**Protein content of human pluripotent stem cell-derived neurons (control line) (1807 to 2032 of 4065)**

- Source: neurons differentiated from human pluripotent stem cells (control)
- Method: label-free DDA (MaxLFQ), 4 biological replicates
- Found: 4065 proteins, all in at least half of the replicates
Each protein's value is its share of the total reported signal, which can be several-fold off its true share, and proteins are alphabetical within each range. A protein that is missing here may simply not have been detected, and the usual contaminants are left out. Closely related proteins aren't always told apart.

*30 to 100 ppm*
{"Gene name": "ACAD9", "Protein id": "Q9H845"}
{"Gene name": "ACOX1", "Protein id": "Q15067"}
{"Gene name": "ACTBL2", "Protein id": "Q562R1"}
{"Gene name": "ACYP1", "Protein id": "P07311"}
{"Gene name": "ADPRS", "Protein id": "Q9NX46"}
{"Gene name": "AFAP1", "Protein id": "Q8N556"}
{"Gene name": "AFG3L2", "Protein id": "Q9Y4W6"}
{"Gene name": "AKAP9", "Protein id": "Q99996"}
{"Gene name": "AKR1C1", "Protein id": "Q04828"}
{"Gene name": "ALDH1B1", "Protein id": "P30837"}
{"Gene name": "AMER2", "Protein id": "Q8N7J2"}
{"Gene name": "AMPD2", "Protein id": "Q01433"}
{"Gene name": "ANKS1A", "Protein id": "Q92625"}
{"Gene name": "ANXA7", "Protein id": "P20073"}
{"Gene name": "ARGLU1", "Protein id": "Q9NWB6"}
{"Gene name": "ASH2L", "Protein id": "Q9UBL3"}
{"Gene name": "ASS1", "Protein id": "P00966"}
{"Gene name": "ATCAY", "Protein id": "Q86WG3"}
{"Gene name": "ATP5MF", "Protein id": "P56134"}
{"Gene name": "ATP5MG", "Protein id": "O75964"}
{"Gene name": "ATP6V0D1", "Protein id": "P61421"}
{"Gene name": "ATRX", "Protein id": "P46100"}
{"Gene name": "B3GLCT", "Protein id": "Q6Y288"}
{"Gene name": "BACC1", "Protein id": "Q8IXM2"}
{"Gene name": "BCAT1", "Protein id": "P54687"}
{"Gene name": "BCKDHA", "Protein id": "P12694"}
{"Gene name": "BCKDHB", "Protein id": "P21953"}
{"Gene name": "BLVRB", "Protein id": "P30043"}
{"Gene name": "BPHL", "Protein id": "Q86WA6"}
{"Gene name": "BPTF", "Protein id": "Q12830"}
{"Gene name": "BRD4", "Protein id": "O60885"}
{"Gene name": "BRK1", "Protein id": "Q8WUW1"}
{"Gene name": "BRSK1", "Protein id": "Q8TDC3"}
{"Gene name": "BTF3", "Protein id": "P20290"}
{"Gene name": "BUD31", "Protein id": "P41223"}
{"Gene name": "C11orf54", "Protein id": "Q9H0W9"}
{"Gene name": "CAMSAP2", "Protein id": "Q08AD1"}
{"Gene name": "CBL", "Protein id": "P22681"}
{"Gene name": "CCDC47", "Protein id": "Q96A33"}
{"Gene name": "CCDC88A", "Protein id": "Q3V6T2"}
{"Gene name": "CENPE", "Protein id": "Q02224"}
{"Gene name": "CETN2", "Protein id": "P41208"}
{"Gene name": "CFDP1", "Protein id": "Q9UEE9"}
{"Gene name": "CHCHD6", "Protein id": "Q9BRQ6"}
{"Gene name": "CHLSN", "Protein id": "Q9BRJ6"}
{"Gene name": "CKMT1A", "Protein id": "P12532"}
{"Gene name": "CMBL", "Protein id": "Q96DG6"}
{"Gene name": "CNPY3", "Protein id": "Q9BT09"}
{"Gene name": "CNPY4", "Protein id": "Q8N129"}
{"Gene name": "COX5B", "Protein id": "P10606"}
{"Gene name": "COX7C", "Protein id": "P15954"}
{"Gene name": "CPLX2", "Protein id": "Q6PUV4"}
{"Gene name": "CPSF1", "Protein id": "Q10570"}
{"Gene name": "CSRP1", "Protein id": "P21291"}
{"Gene name": "CSTF2", "Protein id": "P33240"}
{"Gene name": "CSTF2T", "Protein id": "Q9H0L4"}
{"Gene name": "CTSC", "Protein id": "P53634"}
{"Gene name": "CTTNBP2NL", "Protein id": "Q9P2B4"}
{"Gene name": "CUL2", "Protein id": "Q13617"}
{"Gene name": "CYB5R1", "Protein id": "Q9UHQ9"}
{"Gene name": "DCTN4", "Protein id": "Q9UJW0"}
{"Gene name": "DDR1", "Protein id": "Q08345"}
{"Gene name": "DDRGK1", "Protein id": "Q96HY6"}
{"Gene name": "DDX39A", "Protein id": "O00148"}
{"Gene name": "DHCR24", "Protein id": "Q15392"}
{"Gene name": "DHRS7", "Protein id": "Q9Y394"}
{"Gene name": "DIS3", "Protein id": "Q9Y2L1"}
{"Gene name": "DLG4", "Protein id": "P78352"}
{"Gene name": "DNAJC9", "Protein id": "Q8WXX5"}
{"Gene name": "DNPEP", "Protein id": "Q9ULA0"}
{"Gene name": "DPF2", "Protein id": "Q92785"}
{"Gene name": "DRG1", "Protein id": "Q9Y295"}
{"Gene name": "EDIL3", "Protein id": "O43854"}
{"Gene name": "EEF1E1", "Protein id": "O43324"}
{"Gene name": "EIF2B1", "Protein id": "Q14232"}
{"Gene name": "EIF3K", "Protein id": "Q9UBQ5"}
{"Gene name": "EIF4EBP2", "Protein id": "Q13542"}
{"Gene name": "ELOA", "Protein id": "Q14241"}
{"Gene name": "EXOC2", "Protein id": "Q96KP1"}
{"Gene name": "EXOC5", "Protein id": "O00471"}
{"Gene name": "EXOC7", "Protein id": "Q9UPT5"}
{"Gene name": "EXOSC10", "Protein id": "Q01780"}
{"Gene name": "EXOSC4", "Protein id": "Q9NPD3"}
{"Gene name": "FAM50A", "Protein id": "Q14320"}
{"Gene name": "FARP1", "Protein id": "Q9Y4F1"}
{"Gene name": "FKBP5", "Protein id": "Q13451"}
{"Gene name": "FLII", "Protein id": "Q13045"}
{"Gene name": "FMNL2", "Protein id": "Q96PY5"}
{"Gene name": "FN3K", "Protein id": "Q9H479"}
{"Gene name": "FTL", "Protein id": "P02792"}
{"Gene name": "FXR2", "Protein id": "P51116"}
{"Gene name": "GAA", "Protein id": "P10253"}
{"Gene name": "GAPVD1", "Protein id": "Q14C86"}
{"Gene name": "GDPD1", "Protein id": "Q8N9F7"}
{"Gene name": "GMPPB", "Protein id": "Q9Y5P6"}
{"Gene name": "GNAQ", "Protein id": "P50148"}
{"Gene name": "GPX4", "Protein id": "P36969"}
{"Gene name": "GSTA4", "Protein id": "O15217"}
{"Gene name": "GTF3C1", "Protein id": "Q12789"}
{"Gene name": "GTF3C4", "Protein id": "Q9UKN8"}
{"Gene name": "HAT1", "Protein id": "O14929"}
{"Gene name": "HDHD5", "Protein id": "Q9BXW7"}
{"Gene name": "HINT3", "Protein id": "Q9NQE9"}
{"Gene name": "HMBS", "Protein id": "P08397"}
{"Gene name": "HPRT1", "Protein id": "P00492"}
{"Gene name": "HSDL2", "Protein id": "Q6YN16"}
{"Gene name": "ILVBL", "Protein id": "A1L0T0"}
{"Gene name": "JAM3", "Protein id": "Q9BX67"}
{"Gene name": "KATNAL1", "Protein id": "Q9BW62"}
{"Gene name": "LAMTOR3", "Protein id": "Q9UHA4"}
{"Gene name": "LAMTOR5", "Protein id": "O43504"}
{"Gene name": "LANCL2", "Protein id": "Q9NS86"}
{"Gene name": "LDAH", "Protein id": "Q9H6V9"}
{"Gene name": "LRRC57", "Protein id": "Q8N9N7"}
{"Gene name": "LSM6", "Protein id": "P62312"}
{"Gene name": "LUC7L3", "Protein id": "O95232"}
{"Gene name": "MAN2B1", "Protein id": "O00754"}
{"Gene name": "MAP2K4", "Protein id": "P45985"}
{"Gene name": "MAPK10", "Protein id": "P53779"}
{"Gene name": "MAPK3", "Protein id": "P27361"}
{"Gene name": "MAZ", "Protein id": "P56270"}
{"Gene name": "MCFD2", "Protein id": "Q8NI22"}
{"Gene name": "MCTS1", "Protein id": "Q9ULC4"}
{"Gene name": "MFF", "Protein id": "Q9GZY8"}
{"Gene name": "MIA3", "Protein id": "Q5JRA6"}
{"Gene name": "MICAL1", "Protein id": "Q8TDZ2"}
{"Gene name": "MRI1", "Protein id": "Q9BV20"}
{"Gene name": "MTX2", "Protein id": "O75431"}
{"Gene name": "MYL6B", "Protein id": "P14649"}
{"Gene name": "NAPG", "Protein id": "Q99747"}
{"Gene name": "NAXD", "Protein id": "Q8IW45"}
{"Gene name": "NCDN", "Protein id": "Q9UBB6"}
{"Gene name": "NCK2", "Protein id": "O43639"}
{"Gene name": "NDUFA13", "Protein id": "Q9P0J0"}
{"Gene name": "NDUFB10", "Protein id": "O96000"}
{"Gene name": "NECAB2", "Protein id": "Q7Z6G3"}
{"Gene name": "NEDD8", "Protein id": "Q15843"}
{"Gene name": "NHEJ1", "Protein id": "Q9H9Q4"}
{"Gene name": "NOSIP", "Protein id": "Q9Y314"}
{"Gene name": "NSD2", "Protein id": "O96028"}
{"Gene name": "NT5DC2", "Protein id": "Q9H857"}
{"Gene name": "NUP107", "Protein id": "P57740"}
{"Gene name": "NUP210", "Protein id": "Q8TEM1"}
{"Gene name": "PACS1", "Protein id": "Q6VY07"}
{"Gene name": "PANK4", "Protein id": "Q9NVE7"}
{"Gene name": "PANX1", "Protein id": "Q96RD7"}
{"Gene name": "PCCA", "Protein id": "P05165"}
{"Gene name": "PCM1", "Protein id": "Q15154"}
{"Gene name": "PCSK1N", "Protein id": "Q9UHG2"}
{"Gene name": "PEX19", "Protein id": "P40855"}
{"Gene name": "PFKP", "Protein id": "Q01813"}
{"Gene name": "PGM2", "Protein id": "Q96G03"}
{"Gene name": "PHACTR4", "Protein id": "Q8IZ21"}
{"Gene name": "PHIP", "Protein id": "Q8WWQ0"}
{"Gene name": "PITRM1", "Protein id": "Q5JRX3"}
{"Gene name": "PLXNB1", "Protein id": "O43157"}
{"Gene name": "PNP", "Protein id": "P00491"}
{"Gene name": "POLB", "Protein id": "P06746"}
{"Gene name": "PPP1R10", "Protein id": "Q96QC0"}
{"Gene name": "PPP3CB", "Protein id": "P16298"}
{"Gene name": "PPP4R2", "Protein id": "Q9NY27"}
{"Gene name": "PRP4K", "Protein id": "Q13523"}
{"Gene name": "PSMB4", "Protein id": "P28070"}
{"Gene name": "PSPH", "Protein id": "P78330"}
{"Gene name": "PTPN23", "Protein id": "Q9H3S7"}
{"Gene name": "RAB1B/RAB1C", "Protein id": "Q9H0U4"}
{"Gene name": "RAB3D", "Protein id": "O95716"}
{"Gene name": "RABGGTA", "Protein id": "Q92696"}
{"Gene name": "RABL6", "Protein id": "Q3YEC7"}
{"Gene name": "RANBP3", "Protein id": "Q9H6Z4"}
{"Gene name": "RBM17", "Protein id": "Q96I25"}
{"Gene name": "RBM26", "Protein id": "Q5T8P6"}
{"Gene name": "RCOR2", "Protein id": "Q8IZ40"}
{"Gene name": "REEP5", "Protein id": "Q00765"}
{"Gene name": "RFC5", "Protein id": "P40937"}
{"Gene name": "RHOB", "Protein id": "P62745"}
{"Gene name": "RPAP1", "Protein id": "Q9BWH6"}
{"Gene name": "RPS6KA3", "Protein id": "P51812"}
{"Gene name": "RRP12", "Protein id": "Q5JTH9"}
{"Gene name": "SCAF8", "Protein id": "Q9UPN6"}
{"Gene name": "SCAMP1", "Protein id": "O15126"}
{"Gene name": "SDF2", "Protein id": "Q99470"}
{"Gene name": "SEC11A", "Protein id": "P67812"}
{"Gene name": "SEC23IP", "Protein id": "Q9Y6Y8"}
{"Gene name": "SEC61B", "Protein id": "P60468"}
{"Gene name": "SF3B6", "Protein id": "Q9Y3B4"}
{"Gene name": "SGPL1", "Protein id": "O95470"}
{"Gene name": "SIN3A", "Protein id": "Q96ST3"}
{"Gene name": "SLC25A22/SLC25A18", "Protein id": "Q9H936"}
{"Gene name": "SLC39A10", "Protein id": "Q9ULF5"}
{"Gene name": "SLK", "Protein id": "Q9H2G2"}
{"Gene name": "SMARCB1", "Protein id": "Q12824"}
{"Gene name": "SMC4", "Protein id": "Q9NTJ3"}
{"Gene name": "SNAP91", "Protein id": "O60641"}
{"Gene name": "SNX30", "Protein id": "Q5VWJ9"}
{"Gene name": "SPECC1L", "Protein id": "Q69YQ0"}
{"Gene name": "SRM", "Protein id": "P19623"}
{"Gene name": "STAT1", "Protein id": "P42224"}
{"Gene name": "STAU2", "Protein id": "Q9NUL3"}
{"Gene name": "STRN", "Protein id": "O43815"}
{"Gene name": "STX4", "Protein id": "Q12846"}
{"Gene name": "SURF4", "Protein id": "O15260"}
{"Gene name": "SYN1", "Protein id": "P17600"}
{"Gene name": "TBL1XR1", "Protein id": "Q9BZK7"}
{"Gene name": "THOC2", "Protein id": "Q8NI27"}
{"Gene name": "TPP1", "Protein id": "O14773"}
{"Gene name": "TPX2", "Protein id": "Q9ULW0"}
{"Gene name": "TSFM", "Protein id": "P43897"}
{"Gene name": "TTYH3", "Protein id": "Q9C0H2"}
{"Gene name": "TWF1", "Protein id": "Q12792"}
{"Gene name": "UCHL3", "Protein id": "P15374"}
{"Gene name": "UNK", "Protein id": "Q9C0B0"}
{"Gene name": "USP24", "Protein id": "Q9UPU5"}
{"Gene name": "VAV2", "Protein id": "P52735"}
{"Gene name": "VCAN", "Protein id": "P13611"}
{"Gene name": "VPS13C", "Protein id": "Q709C8"}
{"Gene name": "VPS28", "Protein id": "Q9UK41"}
{"Gene name": "VPS52", "Protein id": "Q8N1B4"}
{"Gene name": "VRK1", "Protein id": "Q99986"}
{"Gene name": "WDFY1", "Protein id": "Q8IWB7"}
{"Gene name": "WDR64", "Protein id": "B1ANS9"}
{"Gene name": "WDR77", "Protein id": "Q9BQA1"}
{"Gene name": "WIPF2", "Protein id": "Q8TF74"}
{"Gene name": "ZC3H4", "Protein id": "Q9UPT8"}
{"Gene name": "ZCCHC3", "Protein id": "Q9NUD5"}
{"Gene name": "ZMYM2", "Protein id": "Q9UBW7"}